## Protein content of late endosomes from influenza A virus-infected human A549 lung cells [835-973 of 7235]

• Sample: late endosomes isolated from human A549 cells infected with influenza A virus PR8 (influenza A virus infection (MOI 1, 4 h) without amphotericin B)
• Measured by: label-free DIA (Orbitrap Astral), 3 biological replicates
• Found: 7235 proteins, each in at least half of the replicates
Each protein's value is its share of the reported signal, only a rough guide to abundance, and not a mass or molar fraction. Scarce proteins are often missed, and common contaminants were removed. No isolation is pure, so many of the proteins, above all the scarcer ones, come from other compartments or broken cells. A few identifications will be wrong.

{"Rank": 835, "Gene": "PSAT1", "Description": "Phosphoserine aminotransferase", "Abundance (%)": 0.016, "Found in": "3/3", "Usual location": ""}
{"Rank": 836, "Gene": "VAPB", "Description": "Vesicle-associated membrane protein-associated protein B/C", "Abundance (%)": 0.016, "Found in": "3/3", "Usual location": "endoplasmic reticulum"}
{"Rank": 837, "Gene": "ACACA", "Description": "Acetyl-CoA carboxylase 1", "Abundance (%)": 0.016, "Found in": "3/3", "Usual location": "cytoplasm and cytosol"}
{"Rank": 838, "Gene": "SERINC1", "Description": "Serine incorporator 1", "Abundance (%)": 0.016, "Found in": "3/3", "Usual location": "endoplasmic reticulum"}
{"Rank": 839, "Gene": "TMCO1", "Description": "Calcium load-activated calcium channel", "Abundance (%)": 0.016, "Found in": "3/3", "Usual location": "endoplasmic reticulum and Golgi"}
{"Rank": 840, "Gene": "TMEM165", "Description": "Putative divalent cation/proton antiporter TMEM165", "Abundance (%)": 0.016, "Found in": "3/3", "Usual location": "Golgi"}
{"Rank": 841, "Gene": "SMPD1", "Description": "Sphingomyelin phosphodiesterase", "Abundance (%)": 0.016, "Found in": "3/3", "Usual location": "lysosome and lipid droplet"}
{"Rank": 842, "Gene": "IKBIP", "Description": "Inhibitor of nuclear factor kappa-B kinase-interacting protein", "Abundance (%)": 0.016, "Found in": "3/3", "Usual location": "endoplasmic reticulum"}
{"Rank": 843, "Gene": "PLA2G7", "Description": "Platelet-activating factor acetylhydrolase", "Abundance (%)": 0.016, "Found in": "3/3", "Usual location": "secreted and extracellular space"}
{"Rank": 844, "Gene": "CYRIB", "Description": "CYFIP-related Rac1 interactor B", "Abundance (%)": 0.016, "Found in": "3/3", "Usual location": "membrane and mitochondrion"}
{"Rank": 845, "Gene": "RALA", "Description": "Ras-related protein Ral-A", "Abundance (%)": 0.015, "Found in": "3/3", "Usual location": "cell membrane and cleavage furrow"}
{"Rank": 846, "Gene": "MELTF", "Description": "Melanotransferrin", "Abundance (%)": 0.015, "Found in": "3/3", "Usual location": "cell membrane"}
{"Rank": 847, "Gene": "DDRGK1", "Description": "DDRGK domain-containing protein 1", "Abundance (%)": 0.015, "Found in": "3/3", "Usual location": "endoplasmic reticulum"}
{"Rank": 848, "Gene": "TACC1", "Description": "Transforming acidic coiled-coil-containing protein 1", "Abundance (%)": 0.015, "Found in": "3/3", "Usual location": "cytoplasm and nucleus"}
{"Rank": 849, "Gene": "RP2", "Description": "Protein XRP2", "Abundance (%)": 0.015, "Found in": "3/3", "Usual location": "cell membrane and cell projection"}
{"Rank": 850, "Gene": "RPS2", "Description": "Small ribosomal subunit protein uS5", "Abundance (%)": 0.015, "Found in": "3/3", "Usual location": "cytoplasm and nucleus"}
{"Rank": 851, "Gene": "CLPTM1L", "Description": "Lipid scramblase CLPTM1L", "Abundance (%)": 0.015, "Found in": "3/3", "Usual location": "endoplasmic reticulum"}
{"Rank": 852, "Gene": "SUSD2", "Description": "Sushi domain-containing protein 2", "Abundance (%)": 0.015, "Found in": "3/3", "Usual location": "cell membrane"}
{"Rank": 853, "Gene": "TPD52", "Description": "Tumor protein D52", "Abundance (%)": 0.015, "Found in": "3/3", "Usual location": ""}
{"Rank": 854, "Gene": "FYCO1", "Description": "FYVE and coiled-coil domain-containing protein 1", "Abundance (%)": 0.015, "Found in": "3/3", "Usual location": "cytoplasmic vesicle and autophagosome"}
{"Rank": 855, "Gene": "ACT", "Description": "Actin-like protein", "Abundance (%)": 0.015, "Found in": "3/3", "Usual location": ""}
{"Rank": 856, "Gene": "CCDC88B", "Description": "Coiled-coil domain-containing protein 88B", "Abundance (%)": 0.015, "Found in": "3/3", "Usual location": "membrane and cytoplasm"}
{"Rank": 857, "Gene": "GLRX3", "Description": "Glutaredoxin-3", "Abundance (%)": 0.015, "Found in": "3/3", "Usual location": "cytoplasm and cytosol"}
{"Rank": 858, "Gene": "LAMA5", "Description": "Laminin subunit alpha-5", "Abundance (%)": 0.015, "Found in": "3/3", "Usual location": "secreted and extracellular space"}
{"Rank": 859, "Gene": "CHMP1A", "Description": "Charged multivesicular body protein 1a", "Abundance (%)": 0.015, "Found in": "3/3", "Usual location": "cytoplasm and endosome membrane"}
{"Rank": 860, "Gene": "MYL1", "Description": "Myosin light chain 1/3, skeletal muscle isoform", "Abundance (%)": 0.015, "Found in": "2/3", "Usual location": ""}
{"Rank": 861, "Gene": "EHD2", "Description": "EH domain-containing protein 2", "Abundance (%)": 0.015, "Found in": "3/3", "Usual location": "cell membrane and membrane"}
{"Rank": 862, "Gene": "HYOU1", "Description": "Hypoxia up-regulated protein 1", "Abundance (%)": 0.015, "Found in": "3/3", "Usual location": "endoplasmic reticulum"}
{"Rank": 863, "Gene": "AK1", "Description": "Adenylate kinase isoenzyme 1", "Abundance (%)": 0.015, "Found in": "3/3", "Usual location": "cytoplasm"}
{"Rank": 864, "Gene": "FAS", "Description": "Tumor necrosis factor receptor superfamily member 6", "Abundance (%)": 0.015, "Found in": "3/3", "Usual location": "cell membrane and membrane raft"}
{"Rank": 865, "Gene": "SPTAN1", "Description": "Spectrin alpha chain, non-erythrocytic 1", "Abundance (%)": 0.015, "Found in": "3/3", "Usual location": "cytoplasm and cytoskeleton"}
{"Rank": 866, "Gene": "SLC7A1", "Description": "High affinity cationic amino acid transporter 1", "Abundance (%)": 0.015, "Found in": "3/3", "Usual location": "cell membrane"}
{"Rank": 867, "Gene": "BLVRA", "Description": "Biliverdin reductase A", "Abundance (%)": 0.015, "Found in": "3/3", "Usual location": "cytoplasm and cytosol"}
{"Rank": 868, "Gene": "HMGA1", "Description": "High mobility group protein HMG-I/HMG-Y", "Abundance (%)": 0.015, "Found in": "3/3", "Usual location": "nucleus and chromosome"}
{"Rank": 869, "Gene": "NAPG", "Description": "Gamma-soluble NSF attachment protein", "Abundance (%)": 0.015, "Found in": "3/3", "Usual location": "membrane and Golgi"}
{"Rank": 870, "Gene": "PPT2", "Description": "Lysosomal thioesterase PPT2", "Abundance (%)": 0.015, "Found in": "3/3", "Usual location": "lysosome"}
{"Rank": 871, "Gene": "NCL", "Description": "Nucleolin", "Abundance (%)": 0.015, "Found in": "3/3", "Usual location": "nucleus and nucleolus"}
{"Rank": 872, "Gene": "GALNT2", "Description": "Polypeptide N-acetylgalactosaminyltransferase 2", "Abundance (%)": 0.015, "Found in": "3/3", "Usual location": "Golgi and secreted"}
{"Rank": 873, "Gene": "LGALS3", "Description": "Galectin-3", "Abundance (%)": 0.015, "Found in": "3/3", "Usual location": "cytoplasm and nucleus"}
{"Rank": 874, "Gene": "ATIC", "Description": "Bifunctional purine biosynthesis protein ATIC", "Abundance (%)": 0.015, "Found in": "3/3", "Usual location": "cytoplasm and cytosol"}
{"Rank": 875, "Gene": "VTI1A", "Description": "Vesicle transport through interaction with t-SNAREs homolog 1A", "Abundance (%)": 0.015, "Found in": "3/3", "Usual location": "cytoplasmic vesicle and Golgi"}
{"Rank": 876, "Gene": "PSMC1", "Description": "26S proteasome regulatory subunit 4", "Abundance (%)": 0.015, "Found in": "3/3", "Usual location": "cytoplasm and nucleus"}
{"Rank": 877, "Gene": "AP2A2", "Description": "AP-2 complex subunit alpha-2", "Abundance (%)": 0.015, "Found in": "3/3", "Usual location": "cell membrane and membrane"}
{"Rank": 878, "Gene": "BNIP1", "Description": "Vesicle transport protein SEC20", "Abundance (%)": 0.015, "Found in": "3/3", "Usual location": "endoplasmic reticulum and mitochondrion"}
{"Rank": 879, "Gene": "CPNE1", "Description": "Copine-1", "Abundance (%)": 0.015, "Found in": "3/3", "Usual location": "nucleus and cytoplasm"}
{"Rank": 880, "Gene": "WBP2", "Description": "WW domain-binding protein 2", "Abundance (%)": 0.015, "Found in": "3/3", "Usual location": "cytoplasm and nucleus"}
{"Rank": 881, "Gene": "IARS1", "Description": "Isoleucine--tRNA ligase, cytoplasmic", "Abundance (%)": 0.015, "Found in": "3/3", "Usual location": "cytoplasm and cytosol"}
{"Rank": 882, "Gene": "MTOR", "Description": "Serine/threonine-protein kinase mTOR", "Abundance (%)": 0.015, "Found in": "3/3", "Usual location": "lysosome and endoplasmic reticulum"}
{"Rank": 883, "Gene": "ATG9A", "Description": "Autophagy-related protein 9A", "Abundance (%)": 0.015, "Found in": "3/3", "Usual location": "preautophagosomal structure membrane and cytoplasmic vesicle"}
{"Rank": 884, "Gene": "NECTIN2", "Description": "Nectin-2", "Abundance (%)": 0.015, "Found in": "3/3", "Usual location": "cell membrane"}
{"Rank": 885, "Gene": "SYNGR1", "Description": "Synaptogyrin-1", "Abundance (%)": 0.015, "Found in": "3/3", "Usual location": "cytoplasmic vesicle and secretory vesicle"}
{"Rank": 886, "Gene": "NARS1", "Description": "Asparagine--tRNA ligase, cytoplasmic", "Abundance (%)": 0.015, "Found in": "3/3", "Usual location": "cytoplasm"}
{"Rank": 887, "Gene": "GPC1", "Description": "Glypican-1", "Abundance (%)": 0.015, "Found in": "3/3", "Usual location": "cell membrane and endosome"}
{"Rank": 888, "Gene": "CD47", "Description": "Leukocyte surface antigen CD47", "Abundance (%)": 0.015, "Found in": "3/3", "Usual location": "cell membrane"}
{"Rank": 889, "Gene": "STEAP3", "Description": "Metalloreductase STEAP3", "Abundance (%)": 0.015, "Found in": "3/3", "Usual location": "endosome membrane"}
{"Rank": 890, "Gene": "HTRA2", "Description": "Serine protease HTRA2, mitochondrial", "Abundance (%)": 0.015, "Found in": "3/3", "Usual location": "mitochondrion and endoplasmic reticulum"}
{"Rank": 891, "Gene": "CPLX2", "Description": "Complexin-2", "Abundance (%)": 0.015, "Found in": "3/3", "Usual location": "cytoplasm and cytosol"}
{"Rank": 892, "Gene": "COL6A3", "Description": "Collagen alpha-3(VI) chain", "Abundance (%)": 0.015, "Found in": "3/3", "Usual location": "secreted and extracellular space"}
{"Rank": 893, "Gene": "SAMM50", "Description": "Sorting and assembly machinery component 50 homolog", "Abundance (%)": 0.015, "Found in": "3/3", "Usual location": "mitochondrion and cytoplasm"}
{"Rank": 894, "Gene": "COL1A2", "Description": "Collagen alpha-2(I) chain", "Abundance (%)": 0.014, "Found in": "3/3", "Usual location": "secreted and extracellular space"}
{"Rank": 895, "Gene": "NDFIP1", "Description": "NEDD4 family-interacting protein 1", "Abundance (%)": 0.014, "Found in": "3/3", "Usual location": "endosome membrane and Golgi"}
{"Rank": 896, "Gene": "CTTN", "Description": "Src substrate cortactin", "Abundance (%)": 0.014, "Found in": "3/3", "Usual location": "cytoplasm and cytoskeleton"}
{"Rank": 897, "Gene": "CLIC1", "Description": "Chloride intracellular channel protein 1", "Abundance (%)": 0.014, "Found in": "3/3", "Usual location": "nucleus and cytoplasm"}
{"Rank": 898, "Gene": "FMNL1", "Description": "Formin-like protein 1", "Abundance (%)": 0.014, "Found in": "3/3", "Usual location": "cytoplasm and cell membrane"}
{"Rank": 899, "Gene": "RAB31", "Description": "Ras-related protein Rab-31", "Abundance (%)": 0.014, "Found in": "3/3", "Usual location": "Golgi and early endosome"}
{"Rank": 900, "Gene": "HKDC1", "Description": "Hexokinase HKDC1", "Abundance (%)": 0.014, "Found in": "3/3", "Usual location": "cytoplasm and mitochondrion"}
{"Rank": 901, "Gene": "NBR1", "Description": "Next to BRCA1 gene 1 protein", "Abundance (%)": 0.014, "Found in": "3/3", "Usual location": "cytoplasm and cytoplasmic vesicle"}
{"Rank": 902, "Gene": "RGS19", "Description": "Regulator of G-protein signaling 19", "Abundance (%)": 0.014, "Found in": "3/3", "Usual location": "membrane"}
{"Rank": 903, "Gene": "SNRPD3", "Description": "Small nuclear ribonucleoprotein Sm D3", "Abundance (%)": 0.014, "Found in": "3/3", "Usual location": "cytoplasm and cytosol"}
{"Rank": 904, "Gene": "ATL3", "Description": "Atlastin-3", "Abundance (%)": 0.014, "Found in": "3/3", "Usual location": "endoplasmic reticulum"}
{"Rank": 905, "Gene": "SLC25A6", "Description": "ADP/ATP translocase 3", "Abundance (%)": 0.014, "Found in": "3/3", "Usual location": "mitochondrion and membrane"}
{"Rank": 906, "Gene": "YBX1", "Description": "Y-box-binding protein 1", "Abundance (%)": 0.014, "Found in": "3/3", "Usual location": "cytoplasm and nucleus"}
{"Rank": 907, "Gene": "RAB33B", "Description": "Ras-related protein Rab-33B", "Abundance (%)": 0.014, "Found in": "3/3", "Usual location": "Golgi and preautophagosomal structure membrane"}
{"Rank": 908, "Gene": "TMEM63B", "Description": "Mechanosensitive cation channel TMEM63B", "Abundance (%)": 0.014, "Found in": "3/3", "Usual location": "cell membrane and endoplasmic reticulum"}
{"Rank": 909, "Gene": "ARHGDIA", "Description": "Rho GDP-dissociation inhibitor 1", "Abundance (%)": 0.014, "Found in": "3/3", "Usual location": "cytoplasm"}
{"Rank": 910, "Gene": "IDH1", "Description": "Isocitrate dehydrogenase [NADP] cytoplasmic", "Abundance (%)": 0.014, "Found in": "3/3", "Usual location": "cytoplasm and cytosol"}
{"Rank": 911, "Gene": "FKBP11", "Description": "Peptidyl-prolyl cis-trans isomerase FKBP11", "Abundance (%)": 0.014, "Found in": "3/3", "Usual location": "membrane"}
{"Rank": 912, "Gene": "ARHGEF1", "Description": "Rho guanine nucleotide exchange factor 1", "Abundance (%)": 0.014, "Found in": "3/3", "Usual location": "cytoplasm and membrane"}
{"Rank": 913, "Gene": "ATP6V1D", "Description": "V-type proton ATPase subunit D", "Abundance (%)": 0.014, "Found in": "3/3", "Usual location": "membrane and cytoplasmic vesicle"}
{"Rank": 914, "Gene": "ME1", "Description": "NADP-dependent malic enzyme", "Abundance (%)": 0.014, "Found in": "3/3", "Usual location": "cytoplasm"}
{"Rank": 915, "Gene": "RAB4B", "Description": "Ras-related protein Rab-4B", "Abundance (%)": 0.014, "Found in": "3/3", "Usual location": "cell membrane and early endosome membrane"}
{"Rank": 916, "Gene": "BPNT2", "Description": "Golgi-resident adenosine 3',5'-bisphosphate 3'-phosphatase", "Abundance (%)": 0.014, "Found in": "3/3", "Usual location": "Golgi"}
{"Rank": 917, "Gene": "UTRN", "Description": "Utrophin", "Abundance (%)": 0.014, "Found in": "3/3", "Usual location": "postsynaptic cell membrane and cytoplasm"}
{"Rank": 918, "Gene": "SDF4", "Description": "45 kDa calcium-binding protein", "Abundance (%)": 0.014, "Found in": "3/3", "Usual location": "Golgi and cytoplasm"}
{"Rank": 919, "Gene": "DLST", "Description": "Dihydrolipoyllysine-residue succinyltransferase component of 2-oxoglutarate dehydrogenase complex, mitochondrial", "Abundance (%)": 0.014, "Found in": "3/3", "Usual location": "mitochondrion and nucleus"}
{"Rank": 920, "Gene": "STT3A", "Description": "Dolichyl-diphosphooligosaccharide--protein glycosyltransferase subunit STT3A", "Abundance (%)": 0.014, "Found in": "3/3", "Usual location": "endoplasmic reticulum"}
{"Rank": 921, "Gene": "NAP1L4", "Description": "Nucleosome assembly protein 1-like 4", "Abundance (%)": 0.014, "Found in": "3/3", "Usual location": "nucleus and cytoplasm"}
{"Rank": 922, "Gene": "OCLN", "Description": "Occludin", "Abundance (%)": 0.014, "Found in": "3/3", "Usual location": "cell membrane and cell junction"}
{"Rank": 923, "Gene": "RB1CC1", "Description": "RB1-inducible coiled-coil protein 1", "Abundance (%)": 0.014, "Found in": "3/3", "Usual location": "nucleus and cytoplasm"}
{"Rank": 924, "Gene": "PEPD", "Description": "Xaa-Pro dipeptidase", "Abundance (%)": 0.014, "Found in": "3/3", "Usual location": ""}
{"Rank": 925, "Gene": "ROBO1", "Description": "Roundabout homolog 1", "Abundance (%)": 0.014, "Found in": "3/3", "Usual location": "cell membrane and cell projection"}
{"Rank": 926, "Gene": "HPSE", "Description": "Heparanase", "Abundance (%)": 0.014, "Found in": "3/3", "Usual location": "lysosome and secreted"}
{"Rank": 927, "Gene": "COPB2", "Description": "Coatomer subunit beta'", "Abundance (%)": 0.014, "Found in": "3/3", "Usual location": "cytoplasm and cytosol"}
{"Rank": 928, "Gene": "CAPZA1", "Description": "F-actin-capping protein subunit alpha-1", "Abundance (%)": 0.014, "Found in": "3/3", "Usual location": "cytoplasm and cytoskeleton"}
{"Rank": 929, "Gene": "PLD2", "Description": "Phospholipase D2", "Abundance (%)": 0.014, "Found in": "3/3", "Usual location": "cell membrane"}
{"Rank": 930, "Gene": "JCHAIN", "Description": "Immunoglobulin J chain", "Abundance (%)": 0.014, "Found in": "3/3", "Usual location": "secreted"}
{"Rank": 931, "Gene": "PLOD3", "Description": "Multifunctional procollagen lysine hydroxylase and glycosyltransferase LH3", "Abundance (%)": 0.014, "Found in": "3/3", "Usual location": "rough endoplasmic reticulum and endoplasmic reticulum"}
{"Rank": 932, "Gene": "ZDHHC5", "Description": "Palmitoyltransferase ZDHHC5", "Abundance (%)": 0.014, "Found in": "3/3", "Usual location": "cell membrane and synapse"}
{"Rank": 933, "Gene": "ENTPD6", "Description": "Ectonucleoside triphosphate diphosphohydrolase 6", "Abundance (%)": 0.014, "Found in": "3/3", "Usual location": "Golgi and secreted"}
{"Rank": 934, "Gene": "LAPTM4A", "Description": "Lysosomal-associated transmembrane protein 4A", "Abundance (%)": 0.014, "Found in": "3/3", "Usual location": "endomembrane system"}
{"Rank": 935, "Gene": "GLIPR2", "Description": "Golgi-associated plant pathogenesis-related protein 1", "Abundance (%)": 0.014, "Found in": "3/3", "Usual location": "Golgi"}
{"Rank": 936, "Gene": "TNS3", "Description": "Tensin-3", "Abundance (%)": 0.014, "Found in": "3/3", "Usual location": "cell junction and focal adhesion"}
{"Rank": 937, "Gene": "FKBP4", "Description": "Peptidyl-prolyl cis-trans isomerase FKBP4", "Abundance (%)": 0.014, "Found in": "3/3", "Usual location": "cytoplasm and cytosol"}
{"Rank": 938, "Gene": "STXBP5", "Description": "Syntaxin-binding protein 5", "Abundance (%)": 0.014, "Found in": "3/3", "Usual location": "cytoplasm and cell membrane"}
{"Rank": 939, "Gene": "APP", "Description": "Amyloid-beta precursor protein", "Abundance (%)": 0.014, "Found in": "3/3", "Usual location": "cell membrane and membrane"}
{"Rank": 940, "Gene": "TMEM9", "Description": "Proton-transporting V-type ATPase complex assembly regulator TMEM9", "Abundance (%)": 0.014, "Found in": "3/3", "Usual location": "lysosome and late endosome membrane"}
{"Rank": 941, "Gene": "ATP6V1H", "Description": "V-type proton ATPase subunit H", "Abundance (%)": 0.013, "Found in": "3/3", "Usual location": "cytoplasmic vesicle and clathrin-coated vesicle membrane"}
{"Rank": 942, "Gene": "CPNE3", "Description": "Copine-3", "Abundance (%)": 0.013, "Found in": "3/3", "Usual location": "nucleus and cytoplasm"}
{"Rank": 943, "Gene": "RPL8", "Description": "Large ribosomal subunit protein uL2", "Abundance (%)": 0.013, "Found in": "3/3", "Usual location": "cytoplasm"}
{"Rank": 944, "Gene": "SLC12A4", "Description": "Solute carrier family 12 member 4", "Abundance (%)": 0.013, "Found in": "3/3", "Usual location": "cell membrane"}
{"Rank": 945, "Gene": "B2M", "Description": "Beta-2-microglobulin", "Abundance (%)": 0.013, "Found in": "3/3", "Usual location": "secreted and cell surface"}
{"Rank": 946, "Gene": "YIPF1", "Description": "Protein YIPF1", "Abundance (%)": 0.013, "Found in": "3/3", "Usual location": "Golgi and late endosome membrane"}
{"Rank": 947, "Gene": "CYP4F11", "Description": "Cytochrome P450 4F11", "Abundance (%)": 0.013, "Found in": "3/3", "Usual location": "endoplasmic reticulum and microsome membrane"}
{"Rank": 948, "Gene": "SMAGP", "Description": "Small cell adhesion glycoprotein", "Abundance (%)": 0.013, "Found in": "3/3", "Usual location": "cell membrane and cytoplasmic vesicle membrane"}
{"Rank": 949, "Gene": "SLC16A6", "Description": "Monocarboxylate transporter 7", "Abundance (%)": 0.013, "Found in": "3/3", "Usual location": "basolateral cell membrane"}
{"Rank": 950, "Gene": "LYPLA1", "Description": "Acyl-protein thioesterase 1", "Abundance (%)": 0.013, "Found in": "3/3", "Usual location": "cytoplasm and cell membrane"}
{"Rank": 951, "Gene": "LNPK", "Description": "Endoplasmic reticulum junction formation protein lunapark", "Abundance (%)": 0.013, "Found in": "3/3", "Usual location": "endoplasmic reticulum"}
{"Rank": 952, "Gene": "IGSF3", "Description": "Immunoglobulin superfamily member 3", "Abundance (%)": 0.013, "Found in": "3/3", "Usual location": "membrane"}
{"Rank": 953, "Gene": "AP1G1", "Description": "AP-1 complex subunit gamma-1", "Abundance (%)": 0.013, "Found in": "3/3", "Usual location": "Golgi and cytoplasmic vesicle"}
{"Rank": 954, "Gene": "CNIH4", "Description": "Protein cornichon homolog 4", "Abundance (%)": 0.013, "Found in": "3/3", "Usual location": "membrane and endoplasmic reticulum"}
{"Rank": 955, "Gene": "KCNMA1", "Description": "Calcium-activated potassium channel subunit alpha-1", "Abundance (%)": 0.013, "Found in": "3/3", "Usual location": "cell membrane"}
{"Rank": 956, "Gene": "HNRNPC", "Description": "Heterogeneous nuclear ribonucleoproteins C1/C2", "Abundance (%)": 0.013, "Found in": "3/3", "Usual location": "nucleus"}
{"Rank": 957, "Gene": "SIRPA", "Description": "Tyrosine-protein phosphatase non-receptor type substrate 1", "Abundance (%)": 0.013, "Found in": "3/3", "Usual location": "membrane"}
{"Rank": 958, "Gene": "ESYT2", "Description": "Extended synaptotagmin-2", "Abundance (%)": 0.013, "Found in": "3/3", "Usual location": "cell membrane and endoplasmic reticulum"}
{"Rank": 959, "Gene": "TMPO", "Description": "Lamina-associated polypeptide 2, isoform alpha", "Abundance (%)": 0.013, "Found in": "3/3", "Usual location": "nucleus and chromosome"}
{"Rank": 960, "Gene": "GALNT7", "Description": "N-acetylgalactosaminyltransferase 7", "Abundance (%)": 0.013, "Found in": "3/3", "Usual location": "Golgi"}
{"Rank": 961, "Gene": "SPCS3", "Description": "Signal peptidase complex subunit 3", "Abundance (%)": 0.013, "Found in": "3/3", "Usual location": "endoplasmic reticulum"}
{"Rank": 962, "Gene": "ADPGK", "Description": "ADP-dependent glucokinase", "Abundance (%)": 0.013, "Found in": "3/3", "Usual location": "secreted"}
{"Rank": 963, "Gene": "TM9SF1", "Description": "Transmembrane 9 superfamily member 1", "Abundance (%)": 0.013, "Found in": "3/3", "Usual location": "lysosome and cytoplasmic vesicle"}
{"Rank": 964, "Gene": "Q6LAF9", "Description": "Cathepsin B", "Abundance (%)": 0.013, "Found in": "3/3", "Usual location": ""}
{"Rank": 965, "Gene": "ATP8B1", "Description": "Phospholipid-transporting ATPase IC", "Abundance (%)": 0.013, "Found in": "3/3", "Usual location": "cell membrane and apical cell membrane"}
{"Rank": 966, "Gene": "NUDT5", "Description": "ADP-sugar pyrophosphatase", "Abundance (%)": 0.013, "Found in": "3/3", "Usual location": "nucleus"}
{"Rank": 967, "Gene": "RPL27A", "Description": "Large ribosomal subunit protein uL15", "Abundance (%)": 0.013, "Found in": "3/3", "Usual location": "cytoplasm"}
{"Rank": 968, "Gene": "STXBP2", "Description": "Syntaxin-binding protein 2", "Abundance (%)": 0.013, "Found in": "3/3", "Usual location": ""}
{"Rank": 969, "Gene": "SNAPIN", "Description": "SNARE-associated protein Snapin", "Abundance (%)": 0.013, "Found in": "3/3", "Usual location": "membrane and cytoplasm"}
{"Rank": 970, "Gene": "FHL1", "Description": "Four and a half LIM domains protein 1", "Abundance (%)": 0.013, "Found in": "3/3", "Usual location": "cytoplasm and nucleus"}
{"Rank": 971, "Gene": "EFR3A", "Description": "Protein EFR3 homolog A", "Abundance (%)": 0.013, "Found in": "3/3", "Usual location": "cell membrane and cytoplasm"}
{"Rank": 972, "Gene": "H1-5", "Description": "Histone H1.5", "Abundance (%)": 0.013, "Found in": "3/3", "Usual location": "nucleus and chromosome"}
{"Rank": 973, "Gene": "HTATIP2", "Description": "Protein HTATIP2", "Abundance (%)": 0.013, "Found in": "3/3", "Usual location": "cytoplasm"}